== Taurodeoxycholic acid ==

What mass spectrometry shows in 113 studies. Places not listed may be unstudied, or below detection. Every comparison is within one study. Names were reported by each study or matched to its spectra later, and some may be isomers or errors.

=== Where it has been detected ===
• blood plasma (Homo sapiens)  20 studies
• blood serum (Homo sapiens)  16 studies
• feces (Mus musculus)  9 studies
• feces (Homo sapiens)  8 studies
• blood plasma (Mus musculus)  8 studies
• blood serum (Mus musculus)  8 studies
• liver (Mus musculus)  7 studies
• cecal contents (Mus musculus)  4 studies
• small intestine contents (Mus musculus)  3 studies
• blood plasma (Rattus norvegicus)  3 studies
• liver (Rattus norvegicus)  3 studies
• skeletal muscle (Bos taurus)  2 studies
• left ventricle (Homo sapiens)  2 studies
• blood (Homo sapiens)  2 studies
• right ventricle (Homo sapiens)  2 studies
• feces (microbial community with Homo sapiens)  2 studies
• blood serum (Bos taurus)  1 study
• feces (Callithrix jacchus)  1 study
• blood serum (Canis lupus familiaris)  1 study
• cecum (Gallus gallus)  1 study
• cecum (Gallus gallus with Campylobacter jejuni)  1 study
• scalp (Homo sapiens)  1 study
• duodenum (Homo sapiens with microbial community)  1 study
• jejunum (Homo sapiens with microbial community)  1 study
• colon mucosa (Homo sapiens)  1 study
• melanoma xenograft tumor (Homo sapiens with Mus musculus)  1 study
• small intestine lumen (Homo sapiens)  1 study
• stool (Homo sapiens)  1 study
• amniotic fluid (Homo sapiens)  1 study
• MIA PaCa-2 cells (Homo sapiens)  1 study
• right atrium (Homo sapiens)  1 study
• liver (Macaca fascicularis)  1 study
• blood serum (Macaca fascicularis)  1 study
• hepatic portal vein serum (Macaca fascicularis)  1 study
• blood plasma (Macaca mulatta)  1 study
• lung (Macaca mulatta)  1 study
• trachea (Macaca mulatta)  1 study
• small intestine (Mus musculus)  1 study
• gut contents (Mus musculus)  1 study
• stool (Mus musculus)  1 study
• lung (Mus musculus)  1 study
• ileum (Mus musculus)  1 study
• blood (Mus musculus)  1 study
• kidney cortex (Mus musculus)  1 study
• blood plasma (Mus musculus with Plasmodium chabaudi)  1 study
• hematopoietic stem and progenitor cells (Mus musculus)  1 study
• colon contents (Mus musculus)  1 study
• cecal contents (Mus musculus with Lactiplantibacillus plantarum)  1 study
• colon mucosa (Mus musculus)  1 study
• heart (Mus musculus)  1 study
• proximal small intestine contents (Mus musculus)  1 study
• mid small intestine contents (Mus musculus)  1 study
• distal small intestine contents (Mus musculus)  1 study
• feces (Mus musculus with Limosilactobacillus reuteri)  1 study
• gallbladder (Mus musculus)  1 study
• intestine (Mus musculus)  1 study
• extensor digitorum longus muscle (Mus musculus)  1 study
• soleus muscle (Mus musculus)  1 study
• cecum (Rattus norvegicus)  1 study
• blood serum (Rattus norvegicus)  1 study
• lung (Rattus norvegicus)  1 study
• kidney (Rattus norvegicus)  1 study
• cultured cells (Trypanosoma brucei brucei)  1 study

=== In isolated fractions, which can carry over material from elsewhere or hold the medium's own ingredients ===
• cardiac fibroblasts, culture medium (Homo sapiens)  1 study
• HEC-1-A cells, culture medium (Streptococcus pyogenes with Homo sapiens)  1 study

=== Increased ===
• intestinal Fgf15 knockout vs control, both with sham surgery — blood plasma of male intestine-specific Fgf15 knockout mice on a high-fat diet vs blood plasma of male control mice on a high-fat diet — 16x (n=5)
• intestinal Fgf15 knockout vs control, both after vertical sleeve gastrectomy — blood plasma of male intestine-specific Fgf15 knockout mice on a high-fat diet vs blood plasma of male control mice on a high-fat diet — 4.2x (n=5)
• LCT-MCT ketogenic diet vs control diet — plasma of mice bearing WM3000 human melanoma xenografts — 4.8x (n=12)
• long-chain triglyceride ketogenic diet vs control diet — plasma of mice bearing WM47 human melanoma xenografts — 7.9x (n=7)
• Dp16 vs wild type, males — plasma of adult male mice — 22x (n=5)
• high-fat diet vs control diet, in Dp16 mice — plasma of male and female mice — 16x (n=10)
• Dp16 vs wild type, both on high-fat diet — plasma of male and female mice — 8.7x (n=13)
• chronic 10% CCl4 vs olive oil control — serum of adult mice — 2.4x (n=6)
• acute 1% CCl4 (single dose) vs olive oil control — serum of adult mice — 8.6x (n=6)
• acute 5% CCl4 (single dose) vs olive oil control — serum of adult mice — 7.2x (n=6)
• low-fiber purified diet vs chow, both with anti-PD-1 — serum of female C57BL/6J mice bearing subcutaneous tumors — 2.9x (n=8)
• high-fat diet (placebo water) vs chow diet — cecal contents of 129S6/SvEvTac mice — 250x (n=4)
• high-fat diet (placebo water) vs chow diet — cecal contents of C57BL/6J mice — 81x (n=3)
• 129S6 vs C57BL/6J — cecal contents of male 129S6 mice fed a high-fat diet vs cecal contents of male C57BL/6J mice fed a high-fat diet — 17x (n=6)
• exclusive enteral nutrition diet vs omnivore diet — stool of healthy adult volunteers — 3.2x (n=10)
• Altered Schaedler Flora colonization vs germ-free — feces of adult C57BL/6 mice — 7.1x (n=7)
• specific-pathogen-free microbiota vs germ-free — feces of adult C57BL/6 mice — 95x (n=6)
• 21 days vs 7 days after birth — liver of C57BL/6 mice — 33x (n=5)
• 28 days vs 7 days after birth — liver of C57BL/6 mice — 60x (n=5)
• 56 days vs 7 days after birth — liver of C57BL/6 mice — 50x (n=5)
• LCT-MCT ketogenic diet vs control diet — A375 human melanoma xenograft tumors in mice — 3x (n=10)
• LCT-MCT ketogenic diet vs control diet — WM3000 human melanoma xenograft tumors in mice — 2.6x (n=12)
• monocrotaline with vehicle vs control — right ventricular free wall of adult male rats — 16x (n=10)
• cholic acid supplemented chow vs standard chow, no antibiotic — small intestinal contents of adult female C57BL/6 mice — 5.6x (n=12)
• cholic acid supplemented chow vs standard chow, both with amoxicillin — small intestinal contents of adult female C57BL/6 mice — 5.1x (n=12)

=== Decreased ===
• metronidazole vs placebo, both on high-fat diet — plasma of 129S6/SvEvTac mice from Taconic Farms — quantified only in 129Tac HFD placebo (n=4)
• day 15 (recovery after antibiotics and bowel purge) vs baseline, on enteral nutrition diet — blood plasma of healthy adult volunteers — 33x (n=10)
• day 15 (recovery after antibiotics and bowel purge) vs baseline, on vegan diet — blood plasma of healthy adult volunteers — 8.7x (n=10)
• 15% frankfurter diet vs chow control — serum of female Apc Min/+ mice — 2.7x (n=9)
• nitrite-containing frankfurter vs nitrite-free sausage diet — serum of female Apc Min/+ mice — 2.6x (n=9)
• immediately after race walking vs before exercise — serum of male student race walkers — 2.1x (n=19)
• high-fat diet vs normal diet — serum of 6-week-old female CB-17 SCID mice — 20x (n=5)
• metronidazole vs placebo, both on high-fat diet — cecal contents of 129S1/SvImJ mice — 1800x (n=4)
• vancomycin vs placebo, both on high-fat diet — cecal contents of 129S1/SvImJ mice — 6700x (n=4)
• metronidazole vs placebo, both on high-fat diet — cecal contents of 129S6/SvEvTac mice — 6600x (n=4)
• vancomycin vs placebo, both on high-fat diet — cecal contents of 129S6/SvEvTac mice — 1000x (n=4)
• restraint stress (collected immediately) vs naive — caecal contents of adult male colonized germ-free C57BL/6J mice — 8.2x (n=7)
• cefoperazone vs vehicle — cecum contents of mice — 5.7x (n=5)
• cefoperazone vs vehicle — colon contents of mice — 6.1x (n=5)
• cefoperazone vs vehicle — duodenum contents of mice — 300x (n=5)
• centenarians vs elderly (85-89 years) — feces of healthy adult humans — 1.9x (n=108)
• 2% cholestyramine diet vs control diet, day 21 — feces of female C57BL/6 mice — 2.2x (n=6)
• cefoperazone (10 days, no recovery) vs no antibiotics — intestinal contents of female mice — 2100x (n=5)
• clindamycin vs no antibiotics — intestinal contents of female mice — 2000x (n=5)
• vancomycin vs no antibiotics — intestinal contents of female mice — 3000x (n=6)
• cefoperazone (10 days, no recovery) vs no antibiotics — intestinal contents of male mice — 59x (n=5); this study has 2 more such comparisons
• cefoperazone vs vehicle — ileum contents of mice — 110x (n=5)
• cefoperazone vs vehicle — jejunum contents of mice — 300x (n=5)
• 2400 ppm phenytoin for 4 weeks vs control diet — liver of male Wistar rats — 3.6x (n=5)
• chronic 1% CCl4 vs olive oil control — liver of mice — 2.3x (n=6)
• chronic 5% CCl4 vs olive oil control — liver of mice — 3.1x (n=6)
• chronic 10% CCl4 vs olive oil control — liver of mice — 3.1x (n=6)
• hepatocyte TCF7L2 DNA-binding domain deletion vs wild type, both on a choline-deficient high-fat diet — liver of mice — 2.4x (n=8)
• SC144 vs vehicle, both in monocrotaline rats — right ventricular free wall of adult male rats — 15x (n=10)
• amoxicillin vs untreated, both on standard chow — small intestinal contents of adult female C57BL/6 mice — 15x (n=12)
• cefoperazone vs vehicle — stool of mice — 14x (n=5)